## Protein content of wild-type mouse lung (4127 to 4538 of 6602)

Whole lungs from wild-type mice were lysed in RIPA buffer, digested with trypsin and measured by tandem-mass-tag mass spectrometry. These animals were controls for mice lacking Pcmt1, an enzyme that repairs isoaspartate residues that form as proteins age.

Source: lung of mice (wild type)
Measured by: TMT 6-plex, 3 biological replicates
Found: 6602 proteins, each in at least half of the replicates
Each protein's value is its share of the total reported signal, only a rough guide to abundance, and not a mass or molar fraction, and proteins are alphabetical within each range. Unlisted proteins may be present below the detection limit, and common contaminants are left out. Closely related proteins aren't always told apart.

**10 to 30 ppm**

| gene | description |
| --- | --- |
| Abat | 4-aminobutyrate aminotransferase, mitochondrial |
| Abca8b | ABC-type organic anion transporter ABCA8B |
| Abcb8 | Mitochondrial potassium channel ATP-binding subunit |
| Abitram | Protein Abitram |
| Acsm1 | Acyl-coenzyme A synthetase ACSM1, mitochondrial |
| Adam15 | Disintegrin and metalloproteinase domain-containing protein 15 |
| Adgra2 | Adhesion G protein-coupled receptor A2 |
| Aida | Axin interactor, dorsalization-associated protein |
| Akap10 | A-kinase anchor protein 10, mitochondrial |
| Akap7 | A-kinase anchor protein 7 isoform gamma |
| Aldh1l2 | Mitochondrial 10-formyltetrahydrofolate dehydrogenase |
| Alg1 | Chitobiosyldiphosphodolichol beta-mannosyltransferase |
| Amacr | Alpha-methylacyl-CoA racemase |
| Ankrd40 | Ankyrin repeat domain-containing protein 40 |
| Ankrd46 | Ankyrin repeat domain-containing protein 46 |
| Aox1 | Aldehyde oxidase 1 |
| Ap3s1 | AP-3 complex subunit sigma-1 |
| Arfip2 | Arfaptin-2 |
| Arhgap10 | Rho GTPase-activating protein 10 |
| Arhgap23 | Rho GTPase-activating protein 23 |
| Arhgef16 | Rho guanine nucleotide exchange factor 16 |
| Arhgef25 | Rho guanine nucleotide exchange factor 25 |
| Arl2bp | ADP-ribosylation factor-like protein 2-binding protein |
| Armt1 | Damage-control phosphatase ARMT1 |
| Arpp19 | cAMP-regulated phosphoprotein 19 |
| Ate1 | Arginyl-tRNA--protein transferase 1 |
| Atrx | Transcriptional regulator ATRX |
| Atxn1l | Ataxin-1-like |
| Bag2 | BAG family molecular chaperone regulator 2 |
| Bak1 | Bcl-2 homologous antagonist/killer |
| Bbs9 | Protein PTHB1 |
| Bckdha | 2-oxoisovalerate dehydrogenase subunit alpha, mitochondrial |
| Bckdk | Branched-chain alpha-ketoacid dehydrogenase kinase |
| Bicd2 | Protein bicaudal D homolog 2 |
| Braf | Serine/threonine-protein kinase B-raf |
| Bsdc1 | BSD domain-containing protein 1 |
| Bysl | Bystin |
| C1s1 | Complement C1s-1 subcomponent |
| C2cd2l | Phospholipid transfer protein C2CD2L |
| Cacnb3 | Voltage-dependent L-type calcium channel subunit beta-3 |
| Casp12 | Caspase-12 |
| Cav3 | Caveolin-3 |
| Cbx1 | Chromobox protein homolog 1 |
| Cbx5 | Chromobox protein homolog 5 |
| Cc2d1a | Coiled-coil and C2 domain-containing protein 1A |
| Ccdc124 | Coiled-coil domain-containing protein 124 |
| Ccdc186 | Coiled-coil domain-containing protein 186 |
| Ccdc39 | Coiled-coil domain-containing protein 39 |
| Ccm2 | Cerebral cavernous malformations protein 2 homolog |
| Cd14 | Monocyte differentiation antigen CD14 |
| Cd34 | Hematopoietic progenitor cell antigen CD34 |
| Cdk12 | Cyclin-dependent kinase 12 |
| Cdkn2aip | CDKN2A-interacting protein |
| Cdr2l | Cerebellar degeneration-related protein 2-like |
| Cep170 | Centrosomal protein of 170 kDa |
| Ces1e | Carboxylesterase 1E |
| Chd1 | Chromodomain-helicase-DNA-binding protein 1 |
| Chm | Rab proteins geranylgeranyltransferase component A 1 |
| Ciao1 | Probable cytosolic iron-sulfur protein assembly protein CIAO1 |
| Cldn5 | Claudin-5 |
| Clock | Circadian locomoter output cycles protein kaput |
| Clptm1l | Lipid scramblase CLPTM1L |
| Cnot2 | CCR4-NOT transcription complex subunit 2 |
| Cnot7 | CCR4-NOT transcription complex subunit 7 |
| Cnst | Consortin |
| Colgalt2 | Procollagen galactosyltransferase 2 |
| Commd1 | COMM domain-containing protein 1 |
| Commd5 | COMM domain-containing protein 5 |
| Copz2 | Coatomer subunit zeta-2 |
| Cox15 | Heme A synthase COX15 |
| Cox4i2 | Cytochrome c oxidase subunit 4 isoform 2, mitochondrial |
| Creb1 | Cyclic AMP-responsive element-binding protein 1 |
| Csnk1d | Casein kinase I isoform delta |
| Cwc27 | Spliceosome-associated protein CWC27 homolog |
| Cx3cl1 | Fractalkine |
| Cxcr4 | C-X-C chemokine receptor type 4 |
| Cyp4f3 | Cytochrome P450 4F3 |
| Cyp4v2 | Cytochrome P450 4V2 |
| Dbn1 | Drebrin |
| Ddx49 | Probable ATP-dependent RNA helicase DDX49 |
| Decr2 | Peroxisomal 2,4-dienoyl-CoA reductase [(3E)-enoyl-CoA-producing] |
| Degs1 | Sphingolipid delta(4)-desaturase DES1 |
| Dennd5a | DENN domain-containing protein 5A |
| Deptor | DEP domain-containing mTOR-interacting protein |
| Dhodh | Dihydroorotate dehydrogenase (quinone), mitochondrial |
| Dmap1 | DNA methyltransferase 1-associated protein 1 |
| Dnaaf5 | Dynein axonemal assembly factor 5 |
| Dnajb12 | DnaJ homolog subfamily B member 12 |
| Dnajb2 | DnaJ homolog subfamily B member 2 |
| Dnajc5 | DnaJ homolog subfamily C member 5 |
| Dnal1 | Dynein axonemal light chain 1 |
| Dok3 | Docking protein 3 |
| Dpp7 | Dipeptidyl peptidase 2 |
| Dpysl4 | Dihydropyrimidinase-related protein 4 |
| Dr1 | Protein Dr1 |
| Dym | Dymeclin |
| Dyrk1a | Dual specificity tyrosine-phosphorylation-regulated kinase 1A |
| Dysf | Dysferlin |
| Ebna1bp2 | Probable rRNA-processing protein EBP2 |
| Ednrb | Endothelin receptor type B |
| Ehbp1 | EH domain-binding protein 1 |
| Eif2d | Eukaryotic translation initiation factor 2D |
| Eif4e2 | Eukaryotic translation initiation factor 4E type 2 |
| Elac2 | Zinc phosphodiesterase ELAC protein 2 |
| Elovl1 | Very long chain fatty acid elongase 1 |
| Ep300 | Histone acetyltransferase p300 |
| Epb41l4b | Band 4.1-like protein 4B |
| Ercc1 | DNA excision repair protein ERCC-1 |
| Etfrf1 | Electron transfer flavoprotein regulatory factor 1 |
| Eva1b | Protein eva-1 homolog B |
| Evi2b | Protein EVI2B |
| Exosc4 | Exosome complex component RRP41 |
| Exosc7 | Exosome complex exonuclease RRP42 |
| Fam171a2 | Protein FAM171A2 |
| Fam50a | Protein FAM50A |
| Far1 | Fatty acyl-CoA reductase 1 |
| Farp2 | FERM, ARHGEF and pleckstrin domain-containing protein 2 |
| Fibp | Acidic fibroblast growth factor intracellular-binding protein |
| Fntb | Protein farnesyltransferase subunit beta |
| Gfod1 | Glucose-fructose oxidoreductase domain-containing protein 1 |
| Ggact | Gamma-glutamylaminecyclotransferase |
| Ggh | Gamma-glutamyl hydrolase |
| Glmp | Glycosylated lysosomal membrane protein |
| Golga1 | Golgin subfamily A member 1 |
| Golph3 | Golgi phosphoprotein 3 |
| Gpr89 | Golgi pH regulator |
| Gpsm3 | G-protein-signaling modulator 3 |
| Grcc10 | Protein C10 |
| Gxylt1 | Glucoside xylosyltransferase 1 |
| H2-Ab1 | H-2 class II histocompatibility antigen, A beta chain |
| H2-Q10 | H-2 class I histocompatibility antigen, Q10 alpha chain |
| H3-5 | Histone H3.3C |
| Hbb-bh1 | Hemoglobin subunit beta-H1 |
| Hdac10 | Polyamine deacetylase HDAC10 |
| Hdac4 | Histone deacetylase 4 |
| Hdhd3 | Haloacid dehalogenase-like hydrolase domain-containing protein 3 |
| Hdhd5 | Haloacid dehalogenase-like hydrolase domain-containing 5 |
| Heph | Hephaestin |
| Hmg20b | SWI/SNF-related matrix-associated actin-dependent regulator of chromatin subfamily E member 1-related |
| Hmgb3 | High mobility group protein B3 |
| Hnrnpd | Heterogeneous nuclear ribonucleoprotein D0 |
| Hook1 | Protein Hook homolog 1 |
| Hpf1 | Histone PARylation factor 1 |
| Hscb | Iron-sulfur cluster co-chaperone protein HscB |
| Hsd17b7 | 3-keto-steroid reductase/17-beta-hydroxysteroid dehydrogenase 7 |
| Hspa1l | Heat shock 70 kDa protein 1-like |
| Hycc2 | Hyccin 2 |
| Ift122 | Intraflagellar transport protein 122 homolog |
| Ift140 | Intraflagellar transport protein 140 homolog |
| Ift172 | Intraflagellar transport protein 172 homolog |
| Ift20 | Intraflagellar transport protein 20 homolog |
| Ift52 | Intraflagellar transport protein 52 homolog |
| Ift74 | Intraflagellar transport protein 74 homolog |
| Inpp5k | Inositol polyphosphate 5-phosphatase K |
| Ints10 | Integrator complex subunit 10 |
| Ip6k1 | Inositol hexakisphosphate kinase 1 |
| Ipo11 | Importin-11 |
| Ipo13 | Importin-13 |
| Irf3 | Interferon regulatory factor 3 |
| Irgq | Immunity-related GTPase family Q protein |
| Itih2 | Inter-alpha-trypsin inhibitor heavy chain H2 |
| Iws1 | Protein IWS1 homolog |
| Jagn1 | Protein jagunal homolog 1 |
| Jchain | Immunoglobulin J chain |
| Jph2 | Junctophilin-2 |
| Kcnab2 | Voltage-gated potassium channel subunit beta-2 |
| Kdm3b | Lysine-specific demethylase 3B |
| Kif3a | Kinesin-like protein KIF3A |
| Klc3 | Kinesin light chain 3 |
| Kmt2d | Histone-lysine N-methyltransferase 2D |
| Krit1 | Krev interaction trapped protein 1 |
| L2hgdh | L-2-hydroxyglutarate dehydrogenase, mitochondrial |
| Lepr | Leptin receptor |
| Lrch4 | Leucine-rich repeat and calponin homology domain-containing protein 4 |
| Lrp1b | Low-density lipoprotein receptor-related protein 1B |
| Lrrc20 | Leucine-rich repeat-containing protein 20 |
| Lrsam1 | E3 ubiquitin-protein ligase LRSAM1 |
| Luc7l | Putative RNA-binding protein Luc7-like 1 |
| Lysmd2 | LysM and putative peptidoglycan-binding domain-containing protein 2 |
| Maged1 | Melanoma-associated antigen D1 |
| Map1lc3b | Microtubule-associated protein 1 light chain 3 beta |
| Map3k2 | Mitogen-activated protein kinase kinase kinase 2 |
| Map3k5 | Mitogen-activated protein kinase kinase kinase 5 |
| Mapk7 | Mitogen-activated protein kinase 7 |
| Marchf5 | E3 ubiquitin-protein ligase MARCHF5 |
| Mat1a | S-adenosylmethionine synthase isoform type-1 |
| Mcat | Malonyl-CoA-acyl carrier protein transacylase, mitochondrial |
| Mcemp1 | Mast cell-expressed membrane protein 1 |
| Mcm3ap | Germinal-center associated nuclear protein |
| Meak7 | MTOR-associated protein MEAK7 |
| Med12 | Mediator of RNA polymerase II transcription subunit 12 |
| Mfn2 | Mitofusin-2 |
| Mgat1 | Alpha-1,3-mannosyl-glycoprotein 2-beta-N-acetylglucosaminyltransferase |
| Mindy2 | Ubiquitin carboxyl-terminal hydrolase MINDY-2 |
| Mios | GATOR2 complex protein MIOS |
| Mki67 | Proliferation marker protein Ki-67 |
| Mocs3 | Adenylyltransferase and sulfurtransferase MOCS3 |
| Mon1a | Vacuolar fusion protein MON1 homolog A |
| Mrfap1 | MORF4 family-associated protein 1 |
| Mrpl10 | Large ribosomal subunit protein uL10m |
| Mrpl2 | Large ribosomal subunit protein uL2m |
| Mrpl38 | Large ribosomal subunit protein mL38 |
| Mrps30 | Large ribosomal subunit protein mL65 |
| Mrps33 | Small ribosomal subunit protein mS33 |
| Mrps9 | Small ribosomal subunit protein uS9m |
| Mtmr3 | Phosphatidylinositol-3,5-bisphosphate 3-phosphatase MTMR3 |
| Mvd | Diphosphomevalonate decarboxylase |
| Myh1 | Myosin-1 |
| Myh3 | Myosin-3 |
| Myl1 | Myosin light chain 1/3, skeletal muscle isoform |
| Naa30 | N-alpha-acetyltransferase 30 |
| Naaa | N-acylethanolamine-hydrolyzing acid amidase |
| Nanp | N-acylneuraminate-9-phosphatase |
| Nat10 | RNA cytidine acetyltransferase |
| Nav1 | Neuron navigator 1 |
| Ncaph | Condensin complex subunit 2 |
| Ndufa3 | NADH dehydrogenase [ubiquinone] 1 alpha subcomplex subunit 3 |
| Ndufaf6 | NADH dehydrogenase (ubiquinone) complex I, assembly factor 6 |
| Ndufs5 | NADH dehydrogenase [ubiquinone] iron-sulfur protein 5 |
| Nectin1 | Nectin-1 |
| Nelfe | Negative elongation factor E |
| Neo1 | Neogenin |
| Nfib | Nuclear factor 1 B-type |
| Nmt2 | Glycylpeptide N-tetradecanoyltransferase 2 |
| Nop16 | Nucleolar protein 16 |
| Nostrin | Nostrin |
| Notch2 | Neurogenic locus notch homolog protein 2 |
| Nr2f2 | COUP transcription factor 2 |
| Nt5dc1 | 5'-nucleotidase domain-containing protein 1 |
| Nudt4 | Diphosphoinositol polyphosphate phosphohydrolase 2 |
| Nup43 | Nucleoporin Nup43 |
| Nup50 | Nuclear pore complex protein Nup50 |
| Nxn | Nucleoredoxin |
| Oasl2 | 2'-5'-oligoadenylate synthase-like protein 2 |
| Ocrl | Inositol polyphosphate 5-phosphatase OCRL |
| Odr4 | Protein odr-4 homolog |
| Osbpl1a | Oxysterol-binding protein-related protein 1 |
| P3h3 | Prolyl 3-hydroxylase 3 |
| Parp12 | Protein mono-ADP-ribosyltransferase PARP12 |
| Paxbp1 | PAX3- and PAX7-binding protein 1 |
| Pdk1 | [Pyruvate dehydrogenase (acetyl-transferring)] kinase isozyme 1, mitochondrial |
| Pdpk1 | 3-phosphoinositide-dependent protein kinase 1 |
| Pdzd8 | PDZ domain-containing protein 8 |
| Pex5 | Peroxisomal targeting signal 1 receptor |
| Pgap1 | GPI inositol-deacylase |
| Pgk2 | Phosphoglycerate kinase 2 |
| Pgpep1 | Pyroglutamyl-peptidase 1 |
| Phc2 | Polyhomeotic-like protein 2 |
| Phex | Phosphate-regulating neutral endopeptidase PHEX |
| Phf11 | PHD finger protein 11 |
| Phlda3 | Pleckstrin homology-like domain family A member 3 |
| Phospho1 | Phosphoethanolamine/phosphocholine phosphatase |
| Phyhd1 | Phytanoyl-CoA dioxygenase domain-containing protein 1 |
| Pip4k2a | Phosphatidylinositol 5-phosphate 4-kinase type-2 alpha |
| Pip4k2b | Phosphatidylinositol 5-phosphate 4-kinase type-2 beta |
| Pip4p1 | Type 1 phosphatidylinositol 4,5-bisphosphate 4-phosphatase |
| Pklr | Pyruvate kinase PKLR |
| Pld1 | Phospholipase D1 |
| Pld3 | 5'-3' exonuclease PLD3 |
| Plekhm1 | Pleckstrin homology domain-containing family M member 1 |
| Plpp1 | Phospholipid phosphatase 1 |
| Plxnc1 | Plexin-C1 |
| Pmvk | Phosphomevalonate kinase |
| Pold3 | DNA polymerase delta subunit 3 |
| Pold4 | DNA polymerase delta subunit 4 |
| Polr3c | DNA-directed RNA polymerase III subunit RPC3 |
| Ppip5k2 | Inositol hexakisphosphate and diphosphoinositol-pentakisphosphate kinase 2 |
| Ppm1h | Protein phosphatase 1H |
| Ppox | Protoporphyrinogen oxidase |
| Ppp1r14c | Protein phosphatase 1 regulatory subunit 14C |
| Ppp2ca | Serine/threonine-protein phosphatase 2A catalytic subunit alpha isoform |
| Ppp2cb | Serine/threonine-protein phosphatase 2A catalytic subunit beta isoform |
| Prex1 | Phosphatidylinositol 3,4,5-trisphosphate-dependent Rac exchanger 1 protein |
| Prickle2 | Prickle-like protein 2 |
| Prkd3 | Serine/threonine-protein kinase D3 |
| Prkg2 | cGMP-dependent protein kinase 2 |
| Prodh | Proline dehydrogenase 1, mitochondrial |
| Prr15l | Proline-rich protein 15-like protein |
| Prxl2b | Prostamide/prostaglandin F synthase |
| Psme4 | Proteasome activator complex subunit 4 |
| Psmg4 | Proteasome assembly chaperone 4 |
| Pstpip1 | Proline-serine-threonine phosphatase-interacting protein 1 |
| Pstpip2 | Proline-serine-threonine phosphatase-interacting protein 2 |
| Pter | N-acetyltaurine hydrolase |
| Ptpn13 | Tyrosine-protein phosphatase non-receptor type 13 |
| Ptpn21 | Tyrosine-protein phosphatase non-receptor type 21 |
| Ptprk | Receptor-type tyrosine-protein phosphatase kappa |
| Pus7 | Pseudouridylate synthase 7 homolog |
| Pym1 | Partner of Y14 and mago |
| Q3TQI7 | Splicing factor C9orf78 homolog |
| Qsox2 | Sulfhydryl oxidase 2 |
| Rab11fip5 | Rab11 family-interacting protein 5 |
| Rab33b | Ras-related protein Rab-33B |
| Raf1 | RAF proto-oncogene serine/threonine-protein kinase |
| Ralgapa1 | Ral GTPase-activating protein subunit alpha-1 |
| Rbms1 | RNA-binding motif, single-stranded-interacting protein 1 |
| Rcor1 | REST corepressor 1 |
| Rdh13 | Retinol dehydrogenase 13 |
| Rere | Arginine-glutamic acid dipeptide repeats protein |
| Retreg3 | Reticulophagy regulator 3 |
| Rfk | Riboflavin kinase |
| Rgl2 | Ral guanine nucleotide dissociation stimulator-like 2 |
| Rin2 | Ras and Rab interactor 2 |
| Rnf7 | RING-box protein 2 |
| Rufy2 | RUN and FYVE domain-containing protein 2 |
| Rwdd1 | RWD domain-containing protein 1 |
| Saal1 | Protein SAAL1 |
| Sardh | Sarcosine dehydrogenase, mitochondrial |
| Sash3 | SAM and SH3 domain-containing protein 3 |
| Scamp1 | Secretory carrier-associated membrane protein 1 |
| Scamp4 | Secretory carrier-associated membrane protein 4 |
| Scgb3a2 | Secretoglobin family 3A member 2 |
| Sco2 | Protein SCO2 homolog, mitochondrial |
| Scrn3 | Secernin-3 |
| Scube2 | Signal peptide, CUB and EGF-like domain-containing protein 2 |
| Sdf4 | 45 kDa calcium-binding protein |
| Sec14l1 | SEC14-like protein 1 |
| Selenos | Selenoprotein S |
| Sema3e | Semaphorin-3E |
| Serhl | Serine hydrolase-like protein |
| Serpina6 | Corticosteroid-binding globulin |
| Sgpp1 | Sphingosine-1-phosphate phosphatase 1 |
| Sirpa | Tyrosine-protein phosphatase non-receptor type substrate 1 |
| Sirt2 | NAD-dependent protein deacetylase sirtuin-2 |
| Slc23a2 | Solute carrier family 23 member 2 |
| Slc27a1 | Long-chain fatty acid transport protein 1 |
| Slc30a1 | Proton-coupled zinc antiporter SLC30A1 |
| Slc30a9 | Proton-coupled zinc antiporter SLC30A9, mitochondrial |
| Slc38a10 | Solute carrier family 38 member 10 |
| Slc39a7 | Zinc transporter SLC39A7 |
| Slc43a2 | Large neutral amino acids transporter small subunit 4 |
| Smg1 | Serine/threonine-protein kinase SMG1 |
| Smg8 | Nonsense-mediated mRNA decay factor SMG8 |
| Smug1 | Single-strand selective monofunctional uracil DNA glycosylase |
| Smyd1 | Histone-lysine N-methyltransferase Smyd1 |
| Spag9 | C-Jun-amino-terminal kinase-interacting protein 4 |
| Spats2 | Spermatogenesis-associated serine-rich protein 2 |
| Spns1 | Protein spinster homolog 1 |
| Srek1 | Splicing regulatory glutamine/lysine-rich protein 1 |
| Srl | Sarcalumenin |
| Stat5a | Signal transducer and activator of transcription 5A |
| Stk26 | Serine/threonine-protein kinase 26 |
| Stx3 | Syntaxin-3 |
| Sumo2 | Small ubiquitin-related modifier 2 |
| Svip | Small VCP/p97-interacting protein |
| Syf2 | Pre-mRNA-splicing factor SYF2 |
| Syvn1 | E3 ubiquitin-protein ligase synoviolin |
| Szt2 | KICSTOR complex protein SZT2 |
| Taf6 | Transcription initiation factor TFIID subunit 6 |
| Tatdn1 | Deoxyribonuclease TATDN1 |
| Tax1bp1 | Tax1-binding protein 1 homolog |
| Tbc1d10b | TBC1 domain family member 10B |
| Tbc1d4 | TBC1 domain family member 4 |
| Tbck | TBC domain-containing protein kinase-like protein |
| Tgfbr3 | Transforming growth factor beta receptor type 3 |
| Tgfbrap1 | Transforming growth factor-beta receptor-associated protein 1 |
| Tgoln1 | Trans-Golgi network integral membrane protein 1 |
| Them4 | Acyl-coenzyme A thioesterase THEM4 |
| Tjap1 | Tight junction-associated protein 1 |
| Tkfc | Triokinase/FMN cyclase |
| Tmem176b | Transmembrane protein 176B |
| Tmem65 | Transmembrane protein 65 |
| Tnfaip8 | Tumor necrosis factor alpha-induced protein 8 |
| Tnnt3 | Troponin T, fast skeletal muscle |
| Tnpo2 | Transportin-2 |
| Top2b | DNA topoisomerase 2-beta |
| Top3b | DNA topoisomerase 3-beta-1 |
| Trappc1 | Trafficking protein particle complex subunit 1 |
| Trim33 | E3 ubiquitin-protein ligase TRIM33 |
| Trir | Telomerase RNA component interacting RNase |
| Trmt10c | tRNA methyltransferase 10 homolog C |
| Trmt5 | tRNA (guanine(37)-N(1))-methyltransferase |
| Tsc2 | Tuberin |
| Tsen34 | tRNA-splicing endonuclease subunit Sen34 |
| Tspan14 | Tetraspanin-14 |
| Tspan4 | Tetraspanin-4 |
| Tsr1 | Pre-rRNA-processing protein TSR1 homolog |
| Ttc4 | Tetratricopeptide repeat protein 4 |
| Tubb2b | Tubulin beta-2B chain |
| Ubap2 | Ubiquitin-associated protein 2 |
| Ube2d2 | Ubiquitin-conjugating enzyme E2 D2 |
| Ube2j1 | Ubiquitin-conjugating enzyme E2 J1 |
| Ube2q1 | Ubiquitin-conjugating enzyme E2 Q1 |
| Ubqln2 | Ubiquilin-2 |
| Ubqln4 | Ubiquilin-4 |
| Unc119 | Protein unc-119 homolog A |
| Uqcc2 | Ubiquinol-cytochrome c reductase complex assembly factor 2 |
| Uros | Uroporphyrinogen-III synthase |
| Usf1 | Upstream stimulatory factor 1 |
| Ushbp1 | Harmonin-binding protein USHBP1 |
| Usp12 | Ubiquitin carboxyl-terminal hydrolase 12 |
| Usp3 | Ubiquitin carboxyl-terminal hydrolase 3 |
| Vamp3 | Vesicle-associated membrane protein 3 |
| Vav2 | Guanine nucleotide exchange factor VAV2 |
| Vps54 | Vacuolar protein sorting-associated protein 54 |
| Vti1a | Vesicle transport through interaction with t-SNAREs homolog 1A |
| Washc1 | WASH complex subunit 1 |
| Wdr3 | WD repeat-containing protein 3 |
| Wipi1 | WD repeat domain phosphoinositide-interacting protein 1 |
| Wrnip1 | ATPase WRNIP1 |
| Wwc1 | Protein KIBRA |
| Xpnpep3 | Xaa-Pro aminopeptidase 3 |
| Ybx3 | Y-box-binding protein 3 |
| Yipf3 | Protein YIPF3 |
| Yju2 | Splicing factor YJU2 |
| Yy1 | Transcriptional repressor protein YY1 |
| Zfyve1 | Zinc finger FYVE domain-containing protein 1 |
| Zfyve26 | Zinc finger FYVE domain-containing protein 26 |
| Zhx3 | Zinc fingers and homeoboxes protein 3 |
| Znf706 | Zinc finger protein 706 |
| Znf800 | Zinc finger protein 800 |
| Zpr1 | Zinc finger protein ZPR1 |